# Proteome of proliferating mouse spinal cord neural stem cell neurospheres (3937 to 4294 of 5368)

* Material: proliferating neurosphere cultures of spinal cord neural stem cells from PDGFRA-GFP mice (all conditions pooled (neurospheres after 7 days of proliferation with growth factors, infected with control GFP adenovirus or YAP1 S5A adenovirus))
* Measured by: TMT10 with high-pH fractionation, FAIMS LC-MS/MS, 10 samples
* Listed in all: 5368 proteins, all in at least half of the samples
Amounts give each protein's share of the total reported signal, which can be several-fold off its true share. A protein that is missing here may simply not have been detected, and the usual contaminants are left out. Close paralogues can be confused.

Junctional adhesion molecule C (Jam3) [Q9D8B7]: 25 ppm; Iron-sulfur cluster assembly 1 homolog, mitochondrial (Isca1) [Q9D924]: 25 ppm; Stromal interaction molecule 1 (Stim1) [P70302]: 25 ppm; Raftlin-2 (Rftn2) [Q8CHX7]: 25 ppm; WD repeat-containing protein 13 (Wdr13) [Q91V09]: 25 ppm; E3 ubiquitin-protein ligase RNF14 (Rnf14) [Q9JI90]: 25 ppm; Palmitoyltransferase ZDHHC17 (Zdhhc17) [Q80TN5]: 25 ppm; Zinc finger, C3H1-type containing (Zfc3h1) [B2RT41]: 25 ppm; Translation initiation factor IF-2, mitochondrial (Mtif2) [Q91YJ5]: 25 ppm; E3 ubiquitin-protein ligase TRIM9 (Trim9) [Q8C7M3]: 25 ppm; Trafficking protein particle complex subunit 12 (Trappc12) [Q8K2L8]: 25 ppm; Palmitoyltransferase ZDHHC5 (Zdhhc5) [Q8VDZ4]: 25 ppm; Zinc finger protein 629 (Znf629) [Q6A085]: 25 ppm; Chromosome transmission fidelity protein 18 homolog (Chtf18) [Q8BIW9]: 25 ppm; Serine hydrolase-like protein (Serhl) [Q9EPB5]: 25 ppm; Coiled-coil domain-containing protein 186 (Ccdc186) [Q8C9S4]: 25 ppm; Poliovirus receptor (Pvr) [Q8K094]: 25 ppm; Active breakpoint cluster region-related protein (Abr) [Q5SSL4]: 25 ppm.
Mitochondrial potassium channel (Ccdc51) [Q3URS9]: 25 ppm; G-protein-signaling modulator 1 (Gpsm1) [Q6IR34]: 25 ppm; 1,4-alpha-glucan-branching enzyme (Gbe1) [Q9D6Y9]: 25 ppm; HEAT repeat-containing protein 6 (Heatr6) [Q6P1G0]: 25 ppm; Tissue-type plasminogen activator (Plat) [P11214]: 25 ppm; Lysosome-associated membrane glycoprotein 1 (Lamp1) [P11438]: 24 ppm; Chromatin assembly factor 1 subunit A (Chaf1a) [Q9QWF0]: 24 ppm; Peroxisomal 2,4-dienoyl-CoA reductase [(3E)-enoyl-CoA-producing] (Decr2) [Q9WV68]: 24 ppm; Kinesin-like protein KIF13A (Kif13a) [Q9EQW7]: 24 ppm; PIN2/TERF1-interacting telomerase inhibitor 1 (Pinx1) [Q9CZX5]: 24 ppm; Protein-S-isoprenylcysteine O-methyltransferase (Icmt) [Q9EQK7]: 24 ppm; Progranulin (Grn) [P28798]: 24 ppm; Dihydroxyacetone phosphate acyltransferase (Gnpat) [P98192]: 24 ppm; Glycerol-3-phosphate acyltransferase 1, mitochondrial (Gpam) [Q61586]: 24 ppm; Mitochondrial chaperone BCS1 (Bcs1l) [Q9CZP5]: 24 ppm; Aminomethyltransferase, mitochondrial (Amt) [Q8CFA2]: 24 ppm; Myotubularin-related protein 9 (Mtmr9) [Q9Z2D0]: 24 ppm; NEDD4-binding protein 1 (N4bp1) [Q6A037]: 24 ppm.
Mitochondrial import inner membrane translocase subunit Tim17-A (Timm17a) [Q9Z0V8]: 24 ppm; Nav2 [E9Q842]: 24 ppm; Insulin-like growth factor 1 receptor (Igf1r) [Q60751]: 24 ppm; Transmembrane protein 106B (Tmem106b) [Q80X71]: 24 ppm; Aminoacylase-1 (Acy1) [Q99JW2]: 24 ppm; Fidgetin-like protein 1 (Fignl1) [Q8BPY9]: 24 ppm; Transcription factor RFX3 (Rfx3) [P48381]: 24 ppm; Nucleolar protein 11 (Nol11) [Q8BJW5]: 24 ppm; Magnesium-dependent phosphatase 1 (Mdp1) [Q9D967]: 24 ppm; PDZ domain-containing protein GIPC1 (Gipc1) [Q9Z0G0]: 24 ppm; Probable ATP-dependent RNA helicase DDX28 (Ddx28) [Q9CWT6]: 24 ppm; Transcription factor SOX-8 (Sox8/Sox18/Sox17) [Q04886]: 24 ppm; Cytokine receptor-like factor 3 (Crlf3) [Q9Z2L7]: 24 ppm; Acyl-coenzyme A thioesterase 8 (Acot8) [P58137]: 24 ppm; Bisphosphoglycerate mutase (Bpgm) [P15327]: 24 ppm; Alpha-N-acetylneuraminide alpha-2,8-sialyltransferase (St8sia1) [Q64687]: 24 ppm; Protein fem-1 homolog B (Fem1b) [Q9Z2G0]: 24 ppm; Proton-activated chloride channel (Pacc1) [Q9D771]: 24 ppm.
BAG family molecular chaperone regulator 1 (Bag1) [Q60739]: 24 ppm; Exosome complex component RRP4 (Exosc2) [Q8VBV3]: 24 ppm; Acid sphingomyelinase-like phosphodiesterase 3b (Smpdl3b) [P58242]: 24 ppm; SR-related and CTD-associated factor 4 (Scaf4) [Q7TSH6]: 24 ppm; Ring finger protein 113A2 (Rnf113a2) [Q14B01]: 24 ppm; Uncharacterized protein C11orf98 homolog (Q9D937): 24 ppm; TLE family member 5 (Tle5) [P63002]: 24 ppm; Immunity-related GTPase family Q protein (Irgq) [Q8VIM9]: 24 ppm; Tax1-binding protein 1 homolog (Tax1bp1) [Q3UKC1]: 24 ppm; Testis-expressed protein 30 (Tex30) [Q3TUU5]: 24 ppm; Nuclear speckle splicing regulatory protein 1 (Nsrp1) [Q5NCR9]: 24 ppm; DNA-directed RNA polymerase (Polr3a) [B2RXC6]: 24 ppm; V-type proton ATPase subunit G 1 (Atp6v1g1) [Q9CR51]: 24 ppm; Transmembrane protein 65 (Tmem65) [Q4VAE3]: 24 ppm; Gap junction alpha-1 protein (Gja1) [P23242]: 23 ppm; Golgin subfamily A member 7 (Golga7) [Q91W53]: 23 ppm; Transmembrane protein 168 (Tmem168) [Q91VX9]: 23 ppm; Phenylalanine--tRNA ligase, mitochondrial (Fars2) [Q99M01]: 23 ppm.
Alpha-1,6-mannosyl-glycoprotein 2-beta-N-acetylglucosaminyltransferase (Mgat2) [Q921V5]: 23 ppm; Polyphosphoinositide phosphatase (Fig4) [Q91WF7]: 23 ppm; Phosphatidylinositol 3,4,5-trisphosphate 3-phosphatase and dual-specificity protein phosphatase PTEN (Pten) [O08586]: 23 ppm; Secernin-3 (Scrn3) [Q3TMH2]: 23 ppm; cAMP-dependent protein kinase type II-beta regulatory subunit (Prkar2b) [P31324]: 23 ppm; Amyloid-beta precursor protein (App) [P12023]: 23 ppm; Ragulator complex protein LAMTOR3 (Lamtor3) [O88653]: 23 ppm; RNA-binding protein 12B-B (Rbm12b2) [Q66JV4]: 23 ppm; Mitogen-activated protein kinase kinase kinase 20 (Map3k20) [Q9ESL4]: 23 ppm; Evolutionarily conserved signaling intermediate in Toll pathway, mitochondrial (Ecsit) [Q9QZH6]: 23 ppm; Zinc finger protein 428 (Znf428) [Q8C1M2]: 23 ppm; Serine incorporator 1 (Serinc1) [Q9QZI8]: 23 ppm; Presenilin-1 (Psen1) [P49769]: 23 ppm; Splicing factor C9orf78 homolog (Q3TQI7): 23 ppm; Probable cysteine--tRNA ligase, mitochondrial (Cars2) [Q8BYM8]: 23 ppm; TOX high mobility group box family member 4 (Tox4) [Q8BU11]: 23 ppm; Integrator complex subunit 8 (Ints8) [Q80V86]: 23 ppm; Protein S100-A13 (S100a13) [P97352]: 23 ppm.
Centrosomal protein CCDC61 (Ccdc61) [Q3UJV1]: 23 ppm; U3 small nucleolar ribonucleoprotein protein IMP3 (Imp3) [Q921Y2]: 23 ppm; WD repeat-containing protein 76 (Wdr76) [A6PWY4]: 23 ppm; Cytochrome b-245 chaperone 1 (Cybc1) [Q3TYS2]: 23 ppm; Periphilin-1 (Pphln1) [Q8K2H1]: 23 ppm; AN1-type zinc finger protein 1 (Zfand1) [Q8BFR6]: 23 ppm; Small ribosomal subunit protein mS26 (Mrps26) [Q80ZS3]: 23 ppm; Pentatricopeptide repeat-containing protein 2, mitochondrial (Ptcd2) [Q8R3K3]: 23 ppm; GPI-anchor transamidase component GPAA1 (Gpaa1) [Q9WTK3]: 23 ppm; Lysine-specific demethylase 2A (Kdm2a) [P59997]: 23 ppm; CCR4-NOT transcription complex subunit 11 (Cnot11) [Q9CWN7]: 23 ppm; Vesicle transport protein USE1 (Use1) [Q9CQ56]: 23 ppm; Optineurin (Optn) [Q8K3K8]: 23 ppm; URB2 ribosome biogenesis 2 homolog (S. cerevisiae) (Urb2) [E9Q7L1]: 23 ppm; Fructose-2,6-bisphosphatase TIGAR (Tigar) [Q8BZA9]: 23 ppm; Serine/threonine-protein kinase B-raf (Braf) [P28028]: 23 ppm; DCN1-like protein 5 (Dcun1d5) [Q9CXV9]: 23 ppm; Necdin (Ndn) [P25233]: 23 ppm.
Regulator of nonsense transcripts 2 (Upf2) [A2AT37]: 23 ppm; CDP-diacylglycerol--inositol 3-phosphatidyltransferase (Cdipt) [Q8VDP6]: 23 ppm; WAS/WASL-interacting protein family member 2 (Wipf2) [Q6PEV3]: 23 ppm; Cilia- and flagella-associated protein 36 (Cfap36) [Q8C6E0]: 23 ppm; Histone acetyltransferase KAT8 (Kat8) [Q9D1P2]: 23 ppm; Leukocyte receptor cluster member 8 homolog (Leng8) [Q8CBY3]: 23 ppm; Glutamyl-tRNA(Gln) amidotransferase subunit A, mitochondrial (Qrsl1) [Q9CZN8]: 23 ppm; Putative GTP-binding protein 6 (Gtpbp6) [Q3U6U5]: 23 ppm; Kinesin-like protein KIF20B (Kif20b) [Q80WE4]: 22 ppm; Threonine--tRNA ligase 2, cytoplasmic (Tars3) [Q8BLY2]: 22 ppm; Serine/threonine-protein kinase VRK3 (Vrk3) [Q8K3G5]: 22 ppm; Bromodomain adjacent to zinc finger domain protein 1A (Baz1a) [O88379]: 22 ppm; Focadhesin (Focad) [A2AKG8]: 22 ppm; Renin receptor (Atp6ap2) [Q9CYN9]: 22 ppm; Protein virilizer homolog (Virma) [A2AIV2]: 22 ppm; Coiled-coil domain-containing protein 9 (Ccdc9) [Q8VC31]: 22 ppm; Transcription factor Sp1 (Sp1) [O89090]: 22 ppm; KH domain-containing, RNA-binding, signal transduction-associated protein 3 (Khdrbs3) [Q9R226]: 22 ppm.
Pleckstrin homology-like domain family A member 3 (Phlda3) [Q9WV95]: 22 ppm; mRNA (2'-O-methyladenosine-N(6)-)-methyltransferase (Pcif1) [P59114]: 22 ppm; Golgi-associated plant pathogenesis-related protein 1 (Glipr2) [Q9CYL5]: 22 ppm; Zinc finger FYVE domain-containing protein 1 (Zfyve1) [Q810J8]: 22 ppm; Protein MTSS 1 (Mtss1) [Q8R1S4]: 22 ppm; Ubiquitin carboxyl-terminal hydrolase CYLD (Cyld) [Q80TQ2]: 22 ppm; Complex I assembly factor TIMMDC1, mitochondrial (Timmdc1) [Q8BUY5]: 22 ppm; Proheparin-binding EGF-like growth factor (Hbegf) [Q06186]: 22 ppm; Mitogen-activated protein kinase kinase kinase 7 (Map3k7) [Q62073]: 22 ppm; Transmembrane protein 208 (Tmem208) [Q9CR96]: 22 ppm; Cyclin-A2 (Ccna2) [P51943]: 22 ppm; Protein PML (Pml) [Q60953]: 22 ppm; Supervillin (Svil) [Q8K4L3]: 22 ppm; Histone-lysine N-methyltransferase 2D (Kmt2d) [Q6PDK2]: 22 ppm; NADH dehydrogenase [ubiquinone] 1 alpha subcomplex subunit 3 (Ndufa3) [Q9CQ91]: 22 ppm; Mannosyl-oligosaccharide 1,2-alpha-mannosidase IB (Man1a2) [P39098]: 22 ppm; Methyl-CpG-binding protein 2 (Mecp2) [Q9Z2D6]: 22 ppm; Katanin p60 ATPase-containing subunit A-like 1 (Katnal1) [Q8K0T4]: 22 ppm.
Glucocorticoid-induced transcript 1 protein (Glcci1) [Q8K3I9]: 22 ppm; Protein PALS2 (Pals2) [Q9JLB0]: 22 ppm; Vitamin K-dependent gamma-carboxylase (Ggcx) [Q9QYC7]: 22 ppm; Transcription initiation factor TFIID subunit 5 (Taf5) [Q8C092]: 22 ppm; Aftiphilin (Aftph) [Q80WT5]: 22 ppm; Vacuolar protein sorting-associated protein 72 homolog (Vps72) [Q62481]: 22 ppm; SNARE-associated protein Snapin (Snapin) [Q9Z266]: 22 ppm; Transcription initiation factor TFIID subunit 9 (Taf9) [Q8VI33]: 22 ppm; DDB1- and CUL4-associated factor 5 (Dcaf5) [Q80T85]: 22 ppm; MAP kinase-activated protein kinase 2 (Mapkapk2) [P49138]: 22 ppm; Sorting nexin-7 (Snx7) [Q9CY18]: 22 ppm; EKC/KEOPS complex subunit Tprkb (Tprkb) [Q8QZZ7]: 22 ppm; Peptidyl-prolyl cis-trans isomerase-like 4 (Ppil4) [Q9CXG3]: 22 ppm; Stromal membrane-associated protein 2 (Smap2) [Q7TN29]: 22 ppm; Protein transport protein Sec61 subunit alpha isoform 2 (Sec61a2) [Q9JLR1]: 22 ppm; Phosphatidylinositol 4-kinase beta (Pi4kb) [Q8BKC8]: 22 ppm; Protein Niban 2 (Niban2) [Q8R1F1]: 22 ppm; Exosome complex exonuclease RRP42 (Exosc7) [Q9D0M0]: 22 ppm.
2-oxoisovalerate dehydrogenase subunit beta, mitochondrial (Bckdhb) [Q6P3A8]: 22 ppm; Melanoma-associated antigen H1 (Mageh1) [Q9NWG9]: 22 ppm; UPF0729 protein C18orf32 homolog (Q91WE4): 22 ppm; Lipoyl synthase, mitochondrial (Lias) [Q99M04]: 22 ppm; Aldehyde dehydrogenase, cytosolic 1 (Aldh1a7) [O35945]: 22 ppm; Mitochondrial intermembrane space import and assembly protein 40 (Chchd4) [Q8VEA4]: 22 ppm; Armadillo repeat-containing X-linked protein 3 (Armcx3) [Q8BHS6]: 22 ppm; Histone acetyltransferase p300 (Ep300) [B2RWS6]: 22 ppm; Lysine-specific demethylase 3A (Kdm3a) [Q6PCM1]: 22 ppm; Ribosomal protein S6 kinase alpha-1 (Rps6ka1) [P18653]: 21 ppm; Actin-related protein 8 (Actr8) [Q8R2S9]: 21 ppm; Mitofusin-1 (Mfn1) [Q811U4]: 21 ppm; Vam6/Vps39-like protein (Vps39) [Q8R5L3]: 21 ppm; Serine/threonine-protein phosphatase 6 regulatory ankyrin repeat subunit C (Ankrd52) [Q8BTI7]: 21 ppm; E3 ubiquitin-protein ligase COP1 (Cop1) [Q9R1A8]: 21 ppm; Glucocorticoid receptor (Nr3c1) [P06537]: 21 ppm; DNA-directed RNA polymerase III subunit RPC8 (Polr3h) [Q9D2C6]: 21 ppm; Tudor domain-containing protein 7 (Tdrd7) [Q8K1H1]: 21 ppm.
Protein argonaute-1 (Ago1) [Q8CJG1]: 21 ppm; Origin recognition complex subunit 5 (Orc5) [Q9WUV0]: 21 ppm; Calcium uptake protein 2, mitochondrial (Micu2) [Q8CD10]: 21 ppm; L-xylulose reductase (Dcxr) [Q91X52]: 21 ppm; Zinc finger ZZ-type and EF-hand domain-containing protein 1 (Zzef1) [Q5SSH7]: 21 ppm; Glycosaminoglycan xylosylkinase (Fam20b) [Q8VCS3]: 21 ppm; Glucose-induced degradation protein 8 homolog (Gid8) [Q9D7M1]: 21 ppm; MAP7 domain-containing protein 2 (Map7d2) [A2AG50]: 21 ppm; N(4)-(beta-N-acetylglucosaminyl)-L-asparaginase (Aga) [Q64191]: 21 ppm; Glycolipid transfer protein (Gltp) [Q9JL62]: 21 ppm; Mitochondrial dicarboxylate carrier (Slc25a10) [Q9QZD8]: 21 ppm; Mitochondrial tRNA-specific 2-thiouridylase 1 (Trmu) [Q9DAT5]: 21 ppm; Tetraspanin-9 (Tspan9) [Q8BJU2]: 21 ppm; Sigma intracellular receptor 2 (Tmem97) [Q8VD00]: 21 ppm; GATOR2 complex protein MIOS (Mios) [Q8VE19]: 21 ppm; Potassium channel tetramerisation domain containing 12b (Kctd12b) [Q8C7J6]: 21 ppm; Secernin-2 (Scrn2) [Q8VCA8]: 21 ppm; Sterol O-acyltransferase 1 (Soat1) [Q61263]: 21 ppm.
Argininosuccinate lyase (Asl) [Q91YI0]: 21 ppm; DNA/RNA-binding protein KIN17 (Kin) [Q8K339]: 21 ppm; SH3 domain-containing kinase-binding protein 1 (Sh3kbp1) [Q8R550]: 21 ppm; Arf-GAP with coiled-coil, ANK repeat and PH domain-containing protein (Acap3) [Q6NXL5]: 21 ppm; Transcription factor Sp3 (Sp3) [O70494]: 21 ppm; Diablo IAP-binding mitochondrial protein (Diablo) [Q9JIQ3]: 21 ppm; Ubiquitin-associated domain-containing protein 2 (Ubac2) [Q8R1K1]: 21 ppm; 2-iminobutanoate/2-iminopropanoate deaminase (Rida) [P52760]: 21 ppm; N-alpha-acetyltransferase 38, NatC auxiliary subunit (Naa38) [Q9D2U5]: 21 ppm; Trimethyllysine dioxygenase, mitochondrial (Tmlhe) [Q91ZE0]: 21 ppm; Carbonic anhydrase 3 (Ca3) [P16015]: 21 ppm; Zinc finger and BTB domain-containing protein 20 (Zbtb20) [Q8K0L9]: 21 ppm; ADP-ribosylation factor-binding protein GGA2 (Gga2) [Q6P5E6]: 21 ppm; E3 ubiquitin-protein ligase RNF126 (Rnf126) [Q91YL2]: 21 ppm; Coatomer subunit zeta-1 (Copz1) [P61924]: 21 ppm; DBIRD complex subunit ZNF326 (Znf326) [O88291]: 21 ppm; Ethanolamine kinase 1 (Etnk1) [Q9D4V0]: 21 ppm; R3H and coiled-coil domain-containing protein 1 (R3hcc1) [Q8BSI6]: 21 ppm.
Transcription termination factor 3, mitochondrial (Mterf3) [Q8R3J4]: 21 ppm; Deoxyribose-phosphate aldolase (Dera) [Q91YP3]: 21 ppm; U3 small nucleolar RNA-associated protein 4 homolog (Utp4) [Q8R2N2]: 21 ppm; Zinc finger protein 24 (Znf24) [Q91VN1]: 21 ppm; Zinc finger protein 830 (Znf830) [Q8R1N0]: 20 ppm; F-actin-uncapping protein LRRC16A (Carmil1) [Q6EDY6]: 20 ppm; Inositol 1,4,5-trisphosphate receptor-interacting protein (Itprip) [Q3TNL8]: 20 ppm; CCR4-NOT transcription complex subunit 4 (Cnot4) [Q8BT14]: 20 ppm; Transcription factor 12 (Tcf12) [Q61286]: 20 ppm; Sodium-coupled neutral amino acid symporter 2 (Slc38a2) [Q8CFE6]: 20 ppm; Neudesin (Nenf) [Q9CQ45]: 20 ppm; Arf-GAP with GTPase, ANK repeat and PH domain-containing protein 3 (Agap3) [Q8VHH5]: 20 ppm; Armadillo repeat containing, X-linked 4 (Armcx4) [E9PWM3]: 20 ppm; Ras-related protein Rab-6B (Rab6b) [P61294]: 20 ppm; Exosome complex component RRP41 (Exosc4) [Q921I9]: 20 ppm; TBC1 domain family member 9B (Tbc1d9b) [Q5SVR0]: 20 ppm; Centrosomal protein of 131 kDa (Cep131) [Q62036]: 20 ppm; Tubulin-specific chaperone cofactor E-like protein (Tbcel) [Q8C5W3]: 20 ppm.
Zinc finger protein 212 (Zfp212) [G3X8R7]: 20 ppm; Tryptophan--tRNA ligase, mitochondrial (Wars2) [Q9CYK1]: 20 ppm; Xaa-Pro aminopeptidase 3 (Xpnpep3) [B7ZMP1]: 20 ppm; Cerebellar degeneration-related protein 2-like (Cdr2l) [A2A6T1]: 20 ppm; Ubiquinol-cytochrome c reductase complex assembly factor 1 (Uqcc1) [Q9CWU6]: 20 ppm; Transmembrane protein 59 (Tmem59) [Q9QY73]: 20 ppm; Acireductone dioxygenase (Adi1) [Q99JT9]: 20 ppm; Mediator of RNA polymerase II transcription subunit 6 (Med6) [Q921D4]: 20 ppm; Complexin-2 (Cplx2) [P84086]: 20 ppm; Cell adhesion molecule 1 (Cadm1) [Q8R5M8]: 20 ppm; Charged multivesicular body protein 2b (Chmp2b) [Q8BJF9]: 20 ppm; Protein zwilch homolog (Zwilch) [Q8R060]: 20 ppm; OCIA domain-containing protein 2 (Ociad2) [Q9D8W7]: 20 ppm; Glycerol-3-phosphate acyltransferase 3 (Gpat3) [Q8C0N2]: 20 ppm; Dehydrogenase/reductase SDR family member 13 (Dhrs13) [Q5SS80]: 20 ppm; Golgin subfamily A member 4 (Golga4) [Q91VW5]: 20 ppm; VPS10 domain-containing receptor SorCS1 (Sorcs1) [Q9JLC4]: 20 ppm; General transcription factor IIE subunit 1 (Gtf2e1) [Q9D0D5]: 20 ppm.
5-hydroxymethyl-dUMP N-hydrolase (Dnph1) [Q80VJ3]: 20 ppm; N-lysine methyltransferase SMYD2 (Smyd2) [Q8R5A0]: 20 ppm; Calmodulin-lysine N-methyltransferase (Camkmt) [Q3U2J5]: 20 ppm; Bifunctional UDP-N-acetylglucosamine 2-epimerase/N-acetylmannosamine kinase (Gne) [Q91WG8]: 20 ppm; Schlafen family member 9 (Slfn9) [B1ARD6]: 20 ppm; Queuine tRNA-ribosyltransferase accessory subunit 2 (Qtrt2) [B8ZXI1]: 20 ppm; Zinc finger protein 362 (Zfp362) [B1ASA5]: 20 ppm; Formin-binding protein 1-like (Fnbp1l) [Q8K012]: 20 ppm; Cytospin-A (Specc1l) [Q2KN98]: 20 ppm; A-kinase anchor protein 9 (Akap9) [Q70FJ1]: 20 ppm; Kin of IRRE-like protein 1 (Kirrel1) [Q80W68]: 20 ppm; Dual specificity protein kinase CLK3 (Clk3) [O35492]: 20 ppm; Transcription factor RFX4 (Rfx4) [Q7TNK1]: 19 ppm; Diphthine--ammonia ligase (Dph6) [Q9CQ28]: 19 ppm; Serine/threonine-protein kinase RIO2 (Riok2) [Q9CQS5]: 19 ppm; EEIG family member 2 (Eeig2) [Q8BQS4]: 19 ppm; Large ribosomal subunit protein bL21m (Mrpl21) [Q9D1N9]: 19 ppm; Fibroblast growth factor 2 (Fgf2) [P15655]: 19 ppm.
Alpha-methylacyl-CoA racemase (Amacr) [O09174]: 19 ppm; DnaJ homolog subfamily C member 1 (Dnajc1) [Q61712]: 19 ppm; tRNA (guanosine(18)-2'-O)-methyltransferase TARBP1 (Tarbp1) [E9Q368]: 19 ppm; Pre-mRNA-processing factor 39 (Prpf39) [Q8K2Z2]: 19 ppm; Protein GPR107 (Gpr107) [Q8BUV8]: 19 ppm; Sin3 histone deacetylase corepressor complex component SDS3 (Suds3) [Q8BR65]: 19 ppm; SKA complex subunit 2 (Ska2) [Q9CR46]: 19 ppm; Ubiquitin-like domain-containing CTD phosphatase 1 (Ublcp1) [Q8BGR9]: 19 ppm; Mitochondrial transcription rescue factor 1 (Mtres1) [Q9CQF4]: 19 ppm; Transcription factor Jun (Jun/Junb) [P05627]: 19 ppm; Mitochondrial potassium channel ATP-binding subunit (Abcb8) [Q9CXJ4]: 19 ppm; Alpha- and gamma-adaptin-binding protein p34 (Aagab) [Q8R2R3]: 19 ppm; Adenylyltransferase and sulfurtransferase MOCS3 (Mocs3) [A2BDX3]: 19 ppm; Serine/threonine-protein kinase greatwall (Mastl) [Q8C0P0]: 19 ppm; HAUS augmin-like complex subunit 5 (Haus5) [Q9D786]: 19 ppm; Nuclear envelope integral membrane protein 1 (Nemp1) [Q6ZQE4]: 19 ppm; N(6)-adenosine-methyltransferase catalytic subunit METTL3 (Mettl3) [Q8C3P7]: 19 ppm; E3 ubiquitin-protein ligase UBR3 (Ubr3) [Q5U430]: 19 ppm.
UPF3 regulator of nonsense transcripts homolog B (yeast) (Upf3b) [Q3ULL6]: 19 ppm; Upstream stimulatory factor 1 (Usf1) [Q61069]: 19 ppm; WD repeat-containing protein 44 (Wdr44) [Q6NVE8]: 19 ppm; Condensin-2 complex subunit D3 (Ncapd3) [Q6ZQK0]: 19 ppm; DNA-directed RNA polymerases I and III subunit RPAC1 (Polr1c) [P52432]: 19 ppm; Sarcolemmal membrane-associated protein (Slmap) [Q3URD3]: 19 ppm; Protein phosphatase 1 regulatory subunit 21 (Ppp1r21) [Q3TDD9]: 19 ppm; Prostaglandin E synthase 2 (Ptges2) [Q8BWM0]: 19 ppm; Deoxyribonuclease-2-alpha (Dnase2) [P56542]: 19 ppm; Kelch-like protein 9 (Klhl9) [Q6ZPT1]: 19 ppm; Patatin-like phospholipase domain-containing protein 6 (Pnpla6) [Q3TRM4]: 19 ppm; Polypeptide N-acetylgalactosaminyltransferase 10 (Galnt10) [Q6P9S7]: 19 ppm; Ribosome biogenesis protein SLX9 homolog (Slx9) [P58468]: 19 ppm; Proline-rich protein 12 (Prr12) [E9PYL2]: 19 ppm; Serine/threonine-protein kinase tousled-like 1 (Tlk1/Tlk2) [Q8C0V0]: 19 ppm; Laminin subunit beta-2 (Lamb2) [Q61292]: 19 ppm; WW domain-binding protein 2 (Wbp2) [P97765]: 19 ppm; TGF-beta-activated kinase 1 and MAP3K7-binding protein 2 (Tab2) [Q99K90]: 19 ppm.
Uroporphyrinogen decarboxylase (Urod) [P70697]: 19 ppm; Mitotic-spindle organizing protein 2 (Mzt2) [Q9CQ25]: 19 ppm; Golgi-associated PDZ and coiled-coil motif-containing protein (Gopc) [Q8BH60]: 19 ppm; Zinc finger protein 260 (Znf260) [Q62513]: 18 ppm; Adhesion G-protein coupled receptor G6 (Adgrg6) [Q6F3F9]: 18 ppm; Na(+)/H(+) exchange regulatory cofactor NHE-RF2 (Nherf2) [Q9JHL1]: 18 ppm; F-BAR and double SH3 domains protein 2 (Fchsd2) [Q3USJ8]: 18 ppm; Rab GTPase-binding effector protein 1 (Rabep1) [O35551]: 18 ppm; Dynein light chain 2, cytoplasmic (Dynll2) [Q9D0M5]: 18 ppm; Peroxisome biogenesis factor 2 (Pex2) [P55098]: 18 ppm; Uridine-cytidine kinase-like 1 (Uckl1) [Q91YL3]: 18 ppm; Formin-binding protein 4 (Fnbp4) [Q6ZQ03]: 18 ppm; N-alpha-acetyltransferase 16, NatA auxiliary subunit (Naa16) [Q9DBB4]: 18 ppm; SWI/SNF-related matrix-associated actin-dependent regulator of chromatin subfamily A-like protein 1 (Smarcal1) [Q8BJL0]: 18 ppm; Heme oxygenase 1 (Hmox1) [P14901]: 18 ppm; COMM domain-containing protein 4 (Commd4) [Q9CQ02]: 18 ppm; Ras-related protein Rab-26 (Rab26) [Q504M8]: 18 ppm; Galactocerebrosidase (Galc) [P54818]: 18 ppm.
Antiviral innate immune response receptor RIG-I (Rigi) [Q6Q899]: 18 ppm; Protein transport protein Sec61 subunit gamma (Sec61g) [P60060]: 18 ppm; Tumor necrosis factor receptor superfamily member 6 (Fas) [P25446]: 18 ppm; Anaphase-promoting complex subunit CDC26 (Cdc26) [Q99JP4]: 18 ppm; Conserved oligomeric Golgi complex subunit 3 (Cog3) [Q8CI04]: 18 ppm; G kinase-anchoring protein 1 (Gkap1) [Q9JMB0]: 18 ppm; Large ribosomal subunit protein bL20m (Mrpl20) [Q9CQL4]: 18 ppm; Equilibrative nucleoside transporter 1 (Slc29a1) [Q9JIM1]: 18 ppm; Putative adenosylhomocysteinase 3 (Ahcyl2) [Q68FL4]: 18 ppm; AT-rich interactive domain-containing protein 1B (Arid1b) [E9Q4N7]: 18 ppm; Cholesin (Chlsn) [Q9CXL3]: 18 ppm; Wolframin (Wfs1) [P56695]: 18 ppm; Eukaryotic peptide chain release factor GTP-binding subunit ERF3B (Gspt2) [Q149F3]: 18 ppm; Ephrin type-A receptor 5 (Epha5) [Q60629]: 18 ppm; Ras-related protein Rab-22A (Rab22a) [P35285]: 18 ppm; Protein DPCD (Dpcd) [Q8BPA8]: 18 ppm; Synaptosomal-associated protein 29 (Snap29) [Q9ERB0]: 18 ppm; Acyl-coenzyme A diphosphatase NUDT19 (Nudt19) [P11930]: 18 ppm.
Homer protein homolog 3 (Homer3) [Q99JP6]: 18 ppm; Putative RNA-binding protein Luc7-like 1 (Luc7l) [Q9CYI4]: 18 ppm; Inner nuclear membrane protein Man1 (Lemd3) [Q9WU40]: 18 ppm; Lipoma-preferred partner homolog (Lpp) [Q8BFW7]: 18 ppm; G/T mismatch-specific thymine DNA glycosylase (Tdg) [P56581]: 18 ppm; STING ER exit protein (Steep1) [Q8VDP2]: 18 ppm; ADP-ribosylation factor-like protein 2-binding protein (Arl2bp) [Q9D385]: 18 ppm; FAST kinase domain-containing protein 2, mitochondrial (Fastkd2) [Q922E6]: 18 ppm; Rho guanine nucleotide exchange factor 18 (Arhgef18) [Q6P9R4]: 18 ppm; DENN domain-containing protein 5A (Dennd5a) [Q6PAL8]: 18 ppm; Inositol 1,4,5-trisphosphate-gated calcium channel ITPR1 (Itpr1) [P11881]: 18 ppm; Cell division cycle protein 20 homolog (Cdc20) [Q9JJ66]: 18 ppm; Histone H2B type 3-B (H2bc26/H2bu2) [Q8CGP0]: 18 ppm; Ribulose-phosphate 3-epimerase (Rpe) [Q8VEE0]: 18 ppm; RNA polymerase II-associated protein 1 (Rpap1) [Q80TE0]: 18 ppm; Chitobiosyldiphosphodolichol beta-mannosyltransferase (Alg1) [Q921Q3]: 18 ppm.